## MTCH1 (Mitochondrial carrier 1), Chlorocebus sabaeus [A0A0D9RDB8]

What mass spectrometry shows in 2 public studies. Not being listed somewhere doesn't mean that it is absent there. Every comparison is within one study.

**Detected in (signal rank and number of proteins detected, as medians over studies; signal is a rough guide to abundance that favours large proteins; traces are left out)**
COS-7 cells [no. 2100 of 7900 (1 study)]
Vero E6 cells [no. 4100 of 6100 (1 study)]
Vero E6 cells (Chlorocebus sabaeus with Severe acute respiratory syndrome coronavirus 2) [no. 4100 of 6100 (1 study)]